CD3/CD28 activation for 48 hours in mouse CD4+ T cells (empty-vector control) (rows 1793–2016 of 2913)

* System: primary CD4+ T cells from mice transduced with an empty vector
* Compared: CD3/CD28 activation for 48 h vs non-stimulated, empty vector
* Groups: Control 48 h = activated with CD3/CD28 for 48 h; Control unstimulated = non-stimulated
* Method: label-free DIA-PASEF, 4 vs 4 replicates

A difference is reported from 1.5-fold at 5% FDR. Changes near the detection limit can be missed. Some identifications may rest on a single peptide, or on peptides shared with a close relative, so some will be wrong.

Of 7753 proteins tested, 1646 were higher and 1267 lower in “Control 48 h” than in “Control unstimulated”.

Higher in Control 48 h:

| gene name | name | fold | replicates agreeing |
| --- | --- | --- | --- |
| Dhdds | Dehydrodolichyl diphosphate synthase complex subunit Dhdds | 1.8x | 4/4 |
| Btf3 | Transcription factor BTF3 | 1.8x | 4/4 |
| Yipf1 | Protein YIPF1 | 1.8x | 4/4 |
| Ndufaf3 | NADH dehydrogenase [ubiquinone] 1 alpha subcomplex assembly factor 3 | 1.8x | 4/4 |
| Tmem259 | Membralin | 1.8x | 4/4 |
| Ext2 | Exostosin-2 | 1.8x | 4/4 |
| Bhmt | Betaine--homocysteine S-methyltransferase 1 | 1.8x | 4/4 |
| Trit1 | tRNA dimethylallyltransferase | 1.8x | 4/4 |
| Spns1 | Protein spinster homolog 1 | 1.8x | 4/4 |
| Slc6a6 | Sodium- and chloride-dependent taurine transporter | 1.8x | 4/4 |
| Rfwd3 | E3 ubiquitin-protein ligase RFWD3 | 1.8x | 4/4 |
| Far1 | Fatty acyl-CoA reductase 1 | 1.8x | 4/4 |
| Cklf | Chemokine-like factor | 1.8x | 4/4 |
| Ddost | Dolichyl-diphosphooligosaccharide--protein glycosyltransferase 48 kDa subunit | 1.8x | 4/4 |
| Tma16 | Translation machinery-associated protein 16 | 1.8x | 4/4 |
| Plgrkt | Plasminogen receptor (KT) | 1.8x | 4/4 |
| Cox15 | Heme A synthase COX15 | 1.8x | 4/4 |
| Nol6 | Nucleolar protein 6 | 1.8x | 4/4 |
| Specc1l | Cytospin-A | 1.8x | 4/4 |
| Zfp36l2 | mRNA decay activator protein ZFP36L2 | 1.8x | 4/4 |
| Dipk2a | Divergent protein kinase domain 2A | 1.8x | 4/4 |
| Spryd4 | SPRY domain-containing protein 4 | 1.8x | 4/4 |
| Slc1a5 | Amino acid transporter | 1.8x | 4/4 |
| Acbd6 | Acyl-CoA-binding domain-containing protein 6 | 1.8x | 4/4 |
| Uqcrc2 | Cytochrome b-c1 complex subunit 2, mitochondrial | 1.8x | 4/4 |
| Noc2l | Nucleolar complex protein 2 homolog | 1.8x | 4/4 |
| Ntmt1 | N-terminal Xaa-Pro-Lys N-methyltransferase 1 | 1.8x | 4/4 |
| Slc33a1 | Acetyl-coenzyme A transporter 1 | 1.8x | 4/4 |
| Klf16 | Krueppel-like factor 16 | 1.8x | 4/4 |
| Ttc19 | Tetratricopeptide repeat protein 19, mitochondrial | 1.8x | 4/4 |
| Pigx | GPI alpha-1,4-mannosyltransferase I, stabilizing subunit | 1.8x | 4/4 |
| Pex14 | Peroxisomal membrane protein PEX14 | 1.8x | 4/4 |
| Cox5a | Cytochrome c oxidase subunit 5A, mitochondrial | 1.8x | 4/4 |
| Emc4 | ER membrane protein complex subunit 4 | 1.8x | 4/4 |
| Sqle | Squalene monooxygenase | 1.8x | 4/4 |
| Bora | Protein aurora borealis | 1.8x | 4/4 |
| Pdia6 | Protein disulfide-isomerase A6 | 1.8x | 4/4 |
| Atp2c1 | Calcium-transporting ATPase type 2C member 1 | 1.8x | 4/4 |
| Pdcd2 | Programmed cell death 2 | 1.8x | 4/4 |
| Zdhhc13 | Palmitoyltransferase ZDHHC13 | 1.8x | 4/4 |
| Slc25a42 | Mitochondrial coenzyme A transporter SLC25A42 | 1.8x | 4/4 |
| Ddx51 | ATP-dependent RNA helicase DDX51 | 1.8x | 4/4 |
| Bnip3 | BCL2/adenovirus E1B 19 kDa protein-interacting protein 3 | 1.8x | 4/4 |
| Yod1 | Ubiquitin thioesterase OTU1 | 1.8x | 4/4 |
| Snapc5 | snRNA-activating protein complex subunit 5 | 1.8x | 4/4 |
| Poglut1 | Protein O-glucosyltransferase 1 | 1.8x | 4/4 |
| Ddx28 | Probable ATP-dependent RNA helicase DDX28 | 1.8x | 4/4 |
| Tarbp2 | RISC-loading complex subunit TARBP2 | 1.8x | 4/4 |
| Gpn3 | GPN-loop GTPase 3 | 1.8x | 4/4 |
| Klhl11 | Kelch-like protein 11 | 1.8x | 4/4 |
| Txn2 | Thioredoxin, mitochondrial | 1.8x | 4/4 |
| Fam110a | Protein FAM110A | 1.8x | 4/4 |
| Poldip2 | Polymerase delta-interacting protein 2 | 1.8x | 4/4 |
| Prkcsh | Glucosidase 2 subunit beta | 1.8x | 4/4 |
| Retreg1 | Reticulophagy regulator 1 | 1.8x | 4/4 |
| Rab18 | Ras-related protein Rab-18 | 1.8x | 4/4 |
| Tysnd1 | Peroxisomal leader peptide-processing protease | 1.8x | 4/4 |
| Jaml | Junctional adhesion molecule-like | 1.8x | 4/4 |
| Mrpl14 | Large ribosomal subunit protein uL14m | 1.8x | 4/4 |
| Map1lc3b | Microtubule-associated protein 1 light chain 3 beta | 1.8x | 4/4 |
| Pnpt1 | Polyribonucleotide nucleotidyltransferase 1, mitochondrial | 1.8x | 4/4 |
| Rad51d | DNA repair protein RAD51 homolog 4 | 1.8x | 4/4 |
| Gpn2 | GPN-loop GTPase 2 | 1.8x | 4/4 |
| Ero1b | ERO1-like protein beta | 1.8x | 4/4 |
| Usp42 | Ubiquitin carboxyl-terminal hydrolase 42 | 1.8x | 4/4 |
| Shq1 | Protein SHQ1 homolog | 1.8x | 4/4 |
| Camlg | Guided entry of tail-anchored proteins factor CAMLG | 1.8x | 4/4 |
| Tmed1 | Transmembrane emp24 domain-containing protein 1 | 1.8x | 4/4 |
| Wdr3 | WD repeat-containing protein 3 | 1.8x | 4/4 |
| Mrps26 | Small ribosomal subunit protein mS26 | 1.8x | 4/4 |
| Ldlr | Low-density lipoprotein receptor | 1.8x | 4/4 |
| Arfrp1 | ADP-ribosylation factor-related protein 1 | 1.8x | 4/4 |
| Aifm2 | Ferroptosis suppressor protein 1 | 1.8x | 4/4 |
| Znf330 | Zinc finger protein 330 | 1.8x | 4/4 |
| Rpusd4 | Pseudouridylate synthase RPUSD4, mitochondrial | 1.8x | 4/4 |
| Pum3 | Pumilio homolog 3 | 1.8x | 4/4 |
| Dpy30 | Protein dpy-30 homolog | 1.8x | 4/4 |
| Ccdc47 | PAT complex subunit CCDC47 | 1.8x | 4/4 |
| Samsn1 | SAM domain-containing protein SAMSN-1 | 1.8x | 4/4 |
| Fcf1 | rRNA-processing protein FCF1 homolog | 1.8x | 4/4 |
| Ktn1 | Kinectin 1 | 1.8x | 4/4 |
| Oma1 | Metalloendopeptidase OMA1, mitochondrial | 1.8x | 4/4 |
| Erc1 | ELKS/RAB6-interacting/CAST family member 1 | 1.8x | 4/4 |
| Gpt2 | Alanine aminotransferase 2 | 1.8x | 4/4 |
| Fam53c | Protein FAM53C | 1.8x | 4/4 |
| Lnpk | Endoplasmic reticulum junction formation protein lunapark | 1.8x | 4/4 |
| Gtpbp4 | GTP-binding protein 4 | 1.8x | 4/4 |
| Acsl1 | Long-chain-fatty-acid--CoA ligase 1 | 1.8x | 4/4 |
| Csrp2 | Cysteine and glycine-rich protein 2 | 1.8x | 4/4 |
| Mafk | Transcription factor MafK | 1.8x | 4/4 |
| Tm9sf2 | Transmembrane 9 superfamily member 2 | 1.8x | 4/4 |
| Qrsl1 | Glutamyl-tRNA(Gln) amidotransferase subunit A, mitochondrial | 1.8x | 4/4 |
| Endod1 | Endonuclease domain-containing 1 protein | 1.8x | 4/4 |
| Map3k20 | Mitogen-activated protein kinase kinase kinase 20 | 1.8x | 4/4 |
| Noct | Nocturnin | 1.8x | 4/4 |
| Cox16 | Cytochrome c oxidase assembly protein COX16 homolog, mitochondrial | 1.8x | 4/4 |
| Sec22a | Vesicle-trafficking protein SEC22a | 1.8x | 3/3 |
| Scamp1 | Secretory carrier-associated membrane protein 1 | 1.8x | 4/4 |
| Naa16 | N-alpha-acetyltransferase 16, NatA auxiliary subunit | 1.8x | 4/4 |
| Dnajb8 | DnaJ heat shock protein family (Hsp40) member B8 | 1.8x | 4/4 |
| Ado | 2-aminoethanethiol dioxygenase | 1.8x | 4/4 |
| Prelid1 | PRELI domain-containing protein 1, mitochondrial | 1.8x | 4/4 |
| Arxes1/Arxes2 | Adipocyte-related X-chromosome expressed sequence 1 | 1.8x | 4/4 |
| Cst3 | Cystatin-C | 1.8x | 4/4 |
| Supv3l1 | ATP-dependent RNA helicase SUPV3L1, mitochondrial | 1.8x | 4/4 |
| Gnaq | Guanine nucleotide-binding protein G(q) subunit alpha | 1.8x | 4/4 |
| Mrpl15 | Large ribosomal subunit protein uL15m | 1.8x | 4/4 |
| Tmem14c | Transmembrane protein 14C | 1.8x | 4/4 |
| Enkd1 | Enkurin domain-containing protein 1 | 1.8x | 4/4 |
| Fmc1 | Protein FMC1 homolog | 1.8x | 4/4 |
| Gtpbp8 | GTP-binding protein 8 | 1.8x | 4/4 |
| Mrpl57 | Large ribosomal subunit protein mL63 | 1.8x | 4/4 |

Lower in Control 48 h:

| gene | protein | fold | replicates agreeing |
| --- | --- | --- | --- |
| Pagr1a | PAXIP1-associated glutamate-rich protein 1A | 1.7x | 4/4 |
| Tubb1 | Tubulin beta-1 chain | 1.7x | 4/4 |
| Bod1l | Biorientation of chromosomes in cell division protein 1-like 1 | 1.7x | 4/4 |
| Gabpa | GA-binding protein alpha chain | 1.7x | 4/4 |
| Gm12185 | Predicted gene 12185 | 1.7x | 4/4 |
| Gbp5 | Guanylate-binding protein 5 | 1.7x | 4/4 |
| Ciz1 | CDKN1A interacting zinc finger protein 1 | 1.7x | 4/4 |
| Pnrc1 | Proline-rich nuclear receptor coactivator 1 | 1.7x | 4/4 |
| Txnl4a | Thioredoxin-like protein 4A | 1.7x | 4/4 |
| Aspscr1 | Tether containing UBX domain for GLUT4 | 1.7x | 4/4 |
| Rac2 | Ras-related C3 botulinum toxin substrate 2 | 1.7x | 4/4 |
| Wdr37 | WD repeat-containing protein 37 | 1.7x | 4/4 |
| Pknox1 | Homeobox protein PKNOX1 | 1.7x | 4/4 |
| L3mbtl3 | Lethal(3)malignant brain tumor-like protein 3 | 1.7x | 4/4 |
| Rasal3 | RAS protein activator like-3 | 1.7x | 4/4 |
| Ivd | Isovaleryl-CoA dehydrogenase, mitochondrial | 1.7x | 4/4 |
| Rhog | Rho-related GTP-binding protein RhoG | 1.7x | 4/4 |
| Ctsl | Procathepsin L | 1.7x | 4/4 |
| Lhfpl4 | LHFPL tetraspan subfamily member 4 protein | 1.7x | 3/3 |
| Cep41 | Centrosomal protein of 41 kDa | 1.7x | 4/4 |
| Rps6kb2 | Ribosomal protein S6 kinase beta-2 | 1.7x | 4/4 |
| Akap13 | A kinase (PRKA) anchor protein 13 | 1.7x | 4/4 |
| Tha1 | L-threonine aldolase | 1.7x | 4/4 |
| Mocs2 | Molybdopterin synthase sulfur carrier subunit | 1.7x | 2/2 |
| Vps72 | Vacuolar protein sorting-associated protein 72 homolog | 1.7x | 4/4 |
| Ppp1r21 | Protein phosphatase 1 regulatory subunit 21 | 1.7x | 4/4 |
| Sh3gl1 | Endophilin-A2 | 1.7x | 4/4 |
| Apeh | Acylamino-acid-releasing enzyme | 1.7x | 4/4 |
| Runx1 | Runt-related transcription factor | 1.7x | 4/4 |
| Psma2 | Proteasome subunit alpha type-2 | 1.7x | 4/4 |
| Ahsg | Alpha-2-HS-glycoprotein | 1.7x | 4/4 |
| Mdc1 | Mediator of DNA damage checkpoint protein 1 | 1.7x | 4/4 |
| Ggct | Gamma-glutamylcyclotransferase | 1.7x | 4/4 |
| 4931428L18Rik | RIKEN cDNA 4931428L18 gene | 1.7x | 2/2 |
| Bad | Bcl2-associated agonist of cell death | 1.7x | 4/4 |
| Sod1 | Superoxide dismutase [Cu-Zn] | 1.7x | 4/4 |
| Lancl2 | LanC-like protein 2 | 1.7x | 4/4 |
| Blvra | Biliverdin reductase A | 1.7x | 4/4 |
| Nudt2 | Bis(5'-nucleosyl)-tetraphosphatase [asymmetrical] | 1.7x | 4/4 |
| Crtc3 | CREB-regulated transcription coactivator 3 | 1.7x | 4/4 |
| Shpk | Sedoheptulokinase | 1.7x | 4/4 |
| Nfya | Nuclear transcription factor Y subunit alpha | 1.7x | 4/4 |
| Vav3 | Guanine nucleotide exchange factor VAV3 | 1.7x | 4/4 |
| Smg6 | Telomerase-binding protein EST1A | 1.7x | 4/4 |
| Iqgap1 | Ras GTPase-activating-like protein IQGAP1 | 1.7x | 4/4 |
| Hlcs | Holocarboxylase synthetase (biotin- [propriony-Coenzyme A-carboxylase (ATP-hydrolysing)] ligase) | 1.7x | 4/4 |
| Ilk | Scaffold protein ILK | 1.7x | 4/4 |
| Chtf8 | Chromosome transmission fidelity protein 8 homolog | 1.7x | 4/4 |
| Fhod1 | FH1/FH2 domain-containing protein 1 | 1.7x | 4/4 |
| Msh3 | DNA mismatch repair protein | 1.7x | 4/4 |
| Pcna | Proliferating cell nuclear antigen | 1.7x | 4/4 |
| A430005L14Rik | RIKEN cDNA A430005L14 gene | 1.7x | 4/4 |
| Crot | Peroxisomal carnitine O-octanoyltransferase | 1.7x | 4/4 |
| Emb | Embigin | 1.7x | 4/4 |
| Pdlim2 | PDZ and LIM domain protein 2 | 1.7x | 4/4 |
| Igfbp3 | Insulin-like growth factor-binding protein 3 | 1.7x | 4/4 |
| Hdgf | Hepatoma-derived growth factor | 1.7x | 4/4 |
| Spn | Leukosialin | 1.7x | 4/4 |
| Lztfl1 | Leucine zipper transcription factor-like protein 1 | 1.7x | 4/4 |
| Nckap1l | Nck-associated protein 1-like | 1.7x | 4/4 |
| Depdc5 | GATOR1 complex protein DEPDC5 | 1.7x | 4/4 |
| Pygb | Glycogen phosphorylase, brain form | 1.7x | 4/4 |
| Glcci1 | Glucocorticoid-induced transcript 1 protein | 1.7x | 2/2 |
| Nras | GTPase NRas | 1.7x | 4/4 |
| Sumo2 | Small ubiquitin-related modifier 2 | 1.7x | 4/4 |
| Cbx1 | Chromobox protein homolog 1 | 1.7x | 4/4 |
| Hpcal1 | Hippocalcin-like protein 1 | 1.7x | 4/4 |
| Tbcc | Tubulin-specific chaperone C | 1.7x | 4/4 |
| Ywhah | 14-3-3 protein eta | 1.7x | 4/4 |
| Gstp3 | Glutathione S-transferase | 1.7x | 4/4 |
| Nelfa | Negative elongation factor A | 1.7x | 4/4 |
| Ppp1r18 | Phostensin | 1.7x | 4/4 |
| As3mt | Arsenite methyltransferase | 1.7x | 3/3 |
| Trim24 | Transcription intermediary factor 1-alpha | 1.7x | 4/4 |
| Enoph1 | Enolase-phosphatase E1 | 1.7x | 4/4 |
| Tbc1d22b | TBC1 domain family, member 22B | 1.7x | 4/4 |
| Fam76b | Protein FAM76B | 1.7x | 4/4 |
| Il17ra | Interleukin-17 receptor A | 1.7x | 4/4 |
| Plekhf2 | Pleckstrin homology domain-containing family F member 2 | 1.7x | 4/4 |
| Tle4 | Transducin-like enhancer protein 4 | 1.7x | 4/4 |
| Timeless | Protein timeless homolog | 1.7x | 4/4 |
| Ube2g1 | Ubiquitin-conjugating enzyme E2 G1 | 1.7x | 4/4 |
| Depdc1b | DEP domain-containing protein 1B | 1.7x | 2/2 |
| Gins4 | DNA replication complex GINS protein SLD5 | 1.7x | 4/4 |
| Soat2 | Sterol O-acyltransferase 2 | 1.7x | 4/4 |
| Got1 | Aspartate aminotransferase, cytoplasmic | 1.7x | 4/4 |
| Sp3 | Transcription factor Sp3 | 1.7x | 4/4 |
| Tubb4b | Tubulin beta-4B chain | 1.7x | 4/4 |
| Clta | Clathrin light chain | 1.7x | 4/4 |
| Gstm1 | glutathione transferase | 1.7x | 4/4 |
| Mcm5 | DNA replication licensing factor MCM5 | 1.7x | 4/4 |
| Ywhab | 14-3-3 protein beta/alpha | 1.7x | 4/4 |
| Cdc42se1 | CDC42 small effector protein 1 | 1.7x | 2/2 |
| Prcc | Papillary Renal Cell carcinoma (Translocation-associated) | 1.7x | 4/4 |
| Rbmx | RNA-binding motif protein, X chromosome | 1.7x | 4/4 |
| Zfp26 | Zinc finger protein 26 | 1.7x | 4/4 |
| Kbtbd4 | Kelch repeat and BTB domain-containing protein 4 | 1.7x | 4/4 |
| Polr2d | DNA-directed RNA polymerase II subunit RPB4 | 1.7x | 4/4 |
| Foxk1 | Forkhead box protein K1 | 1.7x | 4/4 |
| Nek9 | Serine/threonine-protein kinase Nek9 | 1.7x | 4/4 |
| Nck1 | SH2/SH3 adapter protein Nck1 | 1.7x | 4/4 |
| Igf1r | Insulin-like growth factor 1 receptor | 1.7x | 3/3 |
| Ptgr1 | Prostaglandin reductase 1 | 1.7x | 4/4 |
| Neil1 | Endonuclease 8-like 1 | 1.7x | 4/4 |
| Smc2 | Structural maintenance of chromosomes protein 2 | 1.7x | 4/4 |
| Asrgl1 | Isoaspartyl peptidase/L-asparaginase | 1.7x | 4/4 |
| Btd | Biotinidase | 1.6x | 4/4 |
| Dcps | m7GpppX diphosphatase | 1.6x | 4/4 |
| Spata6 | Spermatogenesis-associated protein 6 | 1.6x | 4/4 |
| Hdgfl2 | Hepatoma-derived growth factor-related protein 2 | 1.6x | 4/4 |
| Arhgdia | Rho GDP-dissociation inhibitor 1 | 1.6x | 4/4 |
| Map3k4 | Mitogen-activated protein kinase kinase kinase 4 | 1.6x | 4/4 |